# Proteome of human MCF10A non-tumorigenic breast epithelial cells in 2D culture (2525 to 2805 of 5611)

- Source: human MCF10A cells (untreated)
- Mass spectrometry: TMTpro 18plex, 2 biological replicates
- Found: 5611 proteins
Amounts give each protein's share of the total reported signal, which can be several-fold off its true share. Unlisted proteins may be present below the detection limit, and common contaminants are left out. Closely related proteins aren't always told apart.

gene_name,name,amount (ppm)
MMAB,Corrinoid adenosyltransferase MMAB,110
OGFOD1,Prolyl 3-hydroxylase OGFOD1,110
ARMC9,LisH domain-containing protein ARMC9,110
ATP5PF,"ATP synthase peripheral stalk subunit F6, mitochondrial",110
MRPS25,Small ribosomal subunit protein mS25,110
GRIPAP1,GRIP1-associated protein 1,100
TECR,Very-long-chain enoyl-CoA reductase,100
NUDCD3,NudC domain-containing protein 3,100
RAB8A,Ras-related protein Rab-8A,100
AKAP17A,A-kinase anchor protein 17A,100
SDF4,45 kDa calcium-binding protein,100
RTKN,Rhotekin,100
RIOK1,Serine/threonine-protein kinase RIO1,100
ELOA,Elongin-A,100
REXO2,"Oligoribonuclease, mitochondrial",100
TOX4,TOX high mobility group box family member 4,100
PON2,Serum paraoxonase/arylesterase 2,100
MED15,Mediator of RNA polymerase II transcription subunit 15,100
CCNH,Cyclin-H,100
UBXN7,UBX domain-containing protein 7,100
PRKAG1,5'-AMP-activated protein kinase subunit gamma-1,100
ECE1,Endothelin-converting enzyme 1,100
DPM1,Dolichol-phosphate mannosyltransferase subunit 1,100
CDC37,Hsp90 co-chaperone Cdc37,100
ITSN2,Intersectin-2,100
MT-ND5,NADH-ubiquinone oxidoreductase chain 5,100
CORO1B,Coronin-1B,100
SMNDC1,Survival of motor neuron-related-splicing factor 30,100
ACTR8,Actin-related protein 8,100
UBE2H,Ubiquitin-conjugating enzyme E2 H,100
MUL1,Mitochondrial ubiquitin ligase activator of NFKB 1,100
LYPLA2,Acyl-protein thioesterase 2,100
INTS14,Integrator complex subunit 14,100
TFAP2A,Transcription factor AP-2-alpha,100
DUSP23,Dual specificity protein phosphatase 23,100
EIF4E2,Eukaryotic translation initiation factor 4E type 2,100
POGZ,Pogo transposable element with ZNF domain,100
ADGRE5,Adhesion G protein-coupled receptor E5,100
BAG3,BAG family molecular chaperone regulator 3,100
KRAS,GTPase KRas,100
VARS2,"Valine--tRNA ligase, mitochondrial",100
PAIP2,Polyadenylate-binding protein-interacting protein 2,100
BRD3,Bromodomain-containing protein 3,100
DHX38,Pre-mRNA-splicing factor ATP-dependent RNA helicase PRP16,100
H2AZ2,Histone H2A.V,100
UBP1,Upstream-binding protein 1,100
PURB,Transcriptional regulator protein Pur-beta,100
PPP1R14B,Protein phosphatase 1 regulatory subunit 14B,100
STK39,STE20/SPS1-related proline-alanine-rich protein kinase,100
ZNHIT6,Box C/D snoRNA protein 1,100
SRFBP1,Serum response factor-binding protein 1,100
ELF2,ETS-related transcription factor Elf-2,100
EIF1,Eukaryotic translation initiation factor 1,100
RAB32,Ras-related protein Rab-32,100
SUSD2,Sushi domain-containing protein 2,100
NUDT15,Nucleotide triphosphate diphosphatase NUDT15,100
PFN2,Profilin-2,100
PPIL4,Peptidyl-prolyl cis-trans isomerase-like 4,100
PTCD2,"Pentatricopeptide repeat-containing protein 2, mitochondrial",100
ATAD3A,ATPase family AAA domain-containing protein 3A,100
MPST,3-mercaptopyruvate sulfurtransferase,100
UFC1,Ubiquitin-fold modifier-conjugating enzyme 1,100
TMEM245,Transmembrane protein 245,100
NDUFA5,NADH dehydrogenase [ubiquinone] 1 alpha subcomplex subunit 5,100
PITPNA,Phosphatidylinositol transfer protein alpha isoform,100
ARFIP1,Arfaptin-1,100
CC2D1B,Coiled-coil and C2 domain-containing protein 1B,100
SLC2A1,"Solute carrier family 2, facilitated glucose transporter member 1",100
FNBP4,Formin-binding protein 4,100
TMED2,Transmembrane emp24 domain-containing protein 2,100
MRPL12,Large ribosomal subunit protein bL12m,100
GOLPH3,Golgi phosphoprotein 3,100
TBC1D23,TBC1 domain family member 23,100
HSF1,Heat shock factor protein 1,100
PPP1R7,Protein phosphatase 1 regulatory subunit 7,100
RRP7A,Ribosomal RNA-processing protein 7 homolog A,100
NAA10,N-alpha-acetyltransferase 10,100
DNAAF10,Dynein axonemal assembly factor 10,100
ZC3HAV1,Zinc finger CCCH-type antiviral protein 1,100
PAIP1,Polyadenylate-binding protein-interacting protein 1,100
CD9,CD9 antigen,100
PRPSAP2,Phosphoribosyl pyrophosphate synthase-associated protein 2,100
METTL15,12S rRNA N(4)-cytidine methyltransferase METTL15,100
NIP7,60S ribosome subunit biogenesis protein NIP7 homolog,100
MAP2K2,Dual specificity mitogen-activated protein kinase kinase 2,100
TAP1,Antigen peptide transporter 1,100
CD44,CD44 antigen,100
NUP58,Nucleoporin p58/p45,100
RRAGC,Ras-related GTP-binding protein C,100
ARFIP2,Arfaptin-2,100
TIAL1,Nucleolysin TIAR,100
SSR1,Translocon-associated protein subunit alpha,100
GID8,Glucose-induced degradation protein 8 homolog,100
TBC1D2B,TBC1 domain family member 2B,100
CUTA,Protein CutA,100
MAGT1,Dolichyl-diphosphooligosaccharide--protein glycosyltransferase subunit MAGT1,100
AKAP8L,A-kinase anchor protein 8-like,100
MAPK14,Mitogen-activated protein kinase 14,100
CLPB,Mitochondrial disaggregase,100
FERMT1,Fermitin family homolog 1,100
PPP6R2,Serine/threonine-protein phosphatase 6 regulatory subunit 2,100
USP28,Ubiquitin carboxyl-terminal hydrolase 28,100
SRA1,Steroid receptor RNA activator 1,100
RBBP5,Retinoblastoma-binding protein 5,100
NIPSNAP1,Protein NipSnap homolog 1,100
ACBD5,Acyl-CoA-binding domain-containing protein 5,100
PCYT2,Ethanolamine-phosphate cytidylyltransferase,100
N4BP1,NEDD4-binding protein 1,100
NECAP1,Adaptin ear-binding coat-associated protein 1,100
STX7,Syntaxin-7,100
SLC12A2,Solute carrier family 12 member 2,100
GADD45GIP1,Large ribosomal subunit protein mL64,99
H1-0,Histone H1.0,99
POLR1C,DNA-directed RNA polymerases I and III subunit RPAC1,99
ZCCHC8,Zinc finger CCHC domain-containing protein 8,99
PREPL,Prolyl endopeptidase-like,99
UBA52,Ubiquitin-ribosomal protein eL40 fusion protein,99
SLC25A10,Mitochondrial dicarboxylate carrier,99
NUB1,NEDD8 ultimate buster 1,99
SETDB1,Histone-lysine N-methyltransferase SETDB1,99
MAPK13,Mitogen-activated protein kinase 13,99
PTPN13,Tyrosine-protein phosphatase non-receptor type 13,99
PIP4K2C,Phosphatidylinositol 5-phosphate 4-kinase type-2 gamma,99
MAU2,MAU2 chromatid cohesion factor homolog,99
SELENOH,Selenoprotein H,99
LYPLA1,Acyl-protein thioesterase 1,99
GTF2E2,Transcription initiation factor IIE subunit beta,99
DNAJC1,DnaJ homolog subfamily C member 1,98
TMED10,Transmembrane emp24 domain-containing protein 10,98
SIL1,Nucleotide exchange factor SIL1,98
ANP32A,Acidic leucine-rich nuclear phosphoprotein 32 family member A,98
TTI1,TELO2-interacting protein 1 homolog,98
RUFY1,RUN and FYVE domain-containing protein 1,98
POLR2E,"DNA-directed RNA polymerases I, II, and III subunit RPABC1",98
PRPS1,Ribose-phosphate pyrophosphokinase 1,98
NCBP2,Nuclear cap-binding protein subunit 2,98
SLAIN2,SLAIN motif-containing protein 2,98
FOXRED1,FAD-dependent oxidoreductase domain-containing protein 1,98
WDR82,WD repeat-containing protein 82,98
CALM3,Calmodulin-3,98
EIF2B2,Translation initiation factor eIF2B subunit beta,98
TOMM7,Mitochondrial import receptor subunit TOM7 homolog,98
AP3S1,AP-3 complex subunit sigma-1,98
PAWR,PRKC apoptosis WT1 regulator protein,98
ATE1,Arginyl-tRNA--protein transferase 1,98
TRAF2,TNF receptor-associated factor 2,98
TBC1D2,TBC1 domain family member 2A,98
PPP2R5D,Serine/threonine-protein phosphatase 2A 56 kDa regulatory subunit delta isoform,98
ZNF326,DBIRD complex subunit ZNF326,98
RBBP7,Histone-binding protein RBBP7,98
KANK2,KN motif and ankyrin repeat domain-containing protein 2,98
SQLE,Squalene monooxygenase,98
GMPPA,Mannose-1-phosphate guanylyltransferase regulatory subunit alpha,98
CBX4,E3 SUMO-protein ligase CBX4,98
TEFM,"Transcription elongation factor, mitochondrial",98
LAMP1,Lysosome-associated membrane glycoprotein 1,97
CDYL,Chromodomain Y-like protein,97
FAM241A,Uncharacterized protein FAM241A,97
APP,Amyloid-beta precursor protein,97
PHKA1,"Phosphorylase b kinase regulatory subunit alpha, skeletal muscle isoform",97
DNAJC19,Mitochondrial import inner membrane translocase subunit TIM14,97
CDV3,Protein CDV3 homolog,97
EFR3A,Protein EFR3 homolog A,97
KANK1,KN motif and ankyrin repeat domain-containing protein 1,97
ZNFX1,NFX1-type zinc finger-containing protein 1,97
STAMBPL1,AMSH-like protease,97
BOD1L1,Biorientation of chromosomes in cell division protein 1-like 1,97
TTC27,Tetratricopeptide repeat protein 27,97
SCPEP1,Retinoid-inducible serine carboxypeptidase,97
TM9SF4,Transmembrane 9 superfamily member 4,97
WDR81,WD repeat-containing protein 81,97
MRPS11,Small ribosomal subunit protein uS11m,97
RIOK3,Serine/threonine-protein kinase RIO3,97
ERCC2,General transcription and DNA repair factor IIH helicase subunit XPD,97
CDK13,Cyclin-dependent kinase 13,96
NRDE2,Nuclear exosome regulator NRDE2,96
EPB41L1,Band 4.1-like protein 1,96
PEA15,Astrocytic phosphoprotein PEA-15,96
SGTA,Small glutamine-rich tetratricopeptide repeat-containing protein alpha,96
PXK,PX domain-containing protein kinase-like protein,96
PIGS,GPI-anchor transamidase component PIGS,96
NMRAL1,NmrA-like family domain-containing protein 1,96
TNS4,Tensin-4,96
DHX33,ATP-dependent RNA helicase DHX33,96
ZNF106,Zinc finger protein 106,96
MRI1,Methylthioribose-1-phosphate isomerase,96
AIDA,"Axin interactor, dorsalization-associated protein",96
DAG1,Dystroglycan 1,96
G3BP2,Ras GTPase-activating protein-binding protein 2,96
FHL2,Four and a half LIM domains protein 2,96
SRC,Proto-oncogene tyrosine-protein kinase Src,96
TRMT1,tRNA (guanine(26)-N(2))-dimethyltransferase,96
LDLR,Low-density lipoprotein receptor,96
ACOT13,Acyl-coenzyme A thioesterase 13,96
CMAS,N-acylneuraminate cytidylyltransferase,96
GRWD1,Glutamate-rich WD repeat-containing protein 1,96
CFAP20,Cilia- and flagella-associated protein 20,96
CLMN,Calmin,96
ODR4,Protein odr-4 homolog,95
CAMSAP1,Calmodulin-regulated spectrin-associated protein 1,95
SAAL1,Protein SAAL1,95
MAP3K20,Mitogen-activated protein kinase kinase kinase 20,95
REEP5,Receptor expression-enhancing protein 5,95
FIS1,Mitochondrial fission 1 protein,95
AK6,Adenylate kinase isoenzyme 6,95
RBM26,RNA-binding protein 26,95
ABLIM1,Actin-binding LIM protein 1,95
XPO6,Exportin-6,95
CES2,Cocaine esterase,95
UNC119B,Protein unc-119 homolog B,95
SYNJ2,Synaptojanin-2,95
YRDC,Threonylcarbamoyl-AMP synthase,95
RNGTT,mRNA-capping enzyme,95
TRAPPC8,Trafficking protein particle complex subunit 8,95
NEPRO,Nucleolus and neural progenitor protein,95
MINDY3,Ubiquitin carboxyl-terminal hydrolase MINDY-3,95
SRSF6,Serine/arginine-rich splicing factor 6,95
NT5C3A,Cytosolic 5'-nucleotidase 3A,95
DLG1,Disks large homolog 1,95
DUS2,tRNA-dihydrouridine(20) synthase [NAD(P)+]-like,95
BCAS2,Pre-mRNA-splicing factor SPF27,95
POLR2G,DNA-directed RNA polymerase II subunit RPB7,95
BPHL,Serine hydrolase BPHL,95
EIF6,Eukaryotic translation initiation factor 6,95
TM9SF2,Transmembrane 9 superfamily member 2,95
DHRS4,Dehydrogenase/reductase SDR family member 4,94
CDK12,Cyclin-dependent kinase 12,94
DOCK11,Dedicator of cytokinesis protein 11,94
RRP1,Ribosomal RNA processing protein 1 homolog A,94
RIGI,Antiviral innate immune response receptor RIG-I,94
SNTB2,Beta-2-syntrophin,94
PDCD6,Programmed cell death protein 6,94
JAGN1,Protein jagunal homolog 1,94
PPWD1,Peptidylprolyl isomerase domain and WD repeat-containing protein 1,94
SPTLC2,Serine palmitoyltransferase 2,94
BNIP1,Vesicle transport protein SEC20,94
PPP1R9B,Neurabin-2,94
DCP1A,mRNA-decapping enzyme 1A,94
GTPBP1,GTP-binding protein 1,94
CTSA,Lysosomal protective protein,94
INTS11,Integrator complex subunit 11,94
ACOT8,Acyl-coenzyme A thioesterase 8,94
GTF3C5,General transcription factor 3C polypeptide 5,94
RAVER1,Ribonucleoprotein PTB-binding 1,94
SDSL,Serine dehydratase-like,94
CNPY2,Protein canopy homolog 2,94
POLR1F,DNA-directed RNA polymerase I subunit RPA43,94
KLC2,Kinesin light chain 2,93
PAPSS2,Bifunctional 3'-phosphoadenosine 5'-phosphosulfate synthase 2,93
NDUFAB1,"Acyl carrier protein, mitochondrial",93
PSMG1,Proteasome assembly chaperone 1,93
CLTB,Clathrin light chain B,93
DNAJB11,DnaJ homolog subfamily B member 11,93
ELMO3,Engulfment and cell motility protein 3,93
SEC22B,Vesicle-trafficking protein SEC22b,93
EMG1,Ribosomal RNA small subunit methyltransferase NEP1,93
ACBD3,Golgi resident protein GCP60,93
NOL9,Polynucleotide 5'-hydroxyl-kinase NOL9,93
CLNS1A,Methylosome subunit pICln,93
VPS35L,VPS35 endosomal protein-sorting factor-like,93
MED20,Mediator of RNA polymerase II transcription subunit 20,93
LYPLAL1,Lysophospholipase-like protein 1,93
LPP,Lipoma-preferred partner,93
ASAP2,"Arf-GAP with SH3 domain, ANK repeat and PH domain-containing protein 2",93
CASP3,Caspase-3,93
IST1,IST1 homolog,93
FBLIM1,Filamin-binding LIM protein 1,93
UBXN1,UBX domain-containing protein 1,93
NUP62,Nuclear pore glycoprotein p62,93
COX5A,"Cytochrome c oxidase subunit 5A, mitochondrial",93
NDUFAF7,"Protein arginine methyltransferase NDUFAF7, mitochondrial",93
MARK2,Serine/threonine-protein kinase MARK2,93
PTCD1,"Pentatricopeptide repeat-containing protein 1, mitochondrial",93
SDCBP,Syntenin-1,93
MICOS13,MICOS complex subunit MIC13,93
RSF1,Remodeling and spacing factor 1,92
LSG1,Large subunit GTPase 1 homolog,92
TMF1,TATA element modulatory factor,92
BRD7,Bromodomain-containing protein 7,92
ECSIT,"Evolutionarily conserved signaling intermediate in Toll pathway, mitochondrial",92
NXN,Nucleoredoxin,92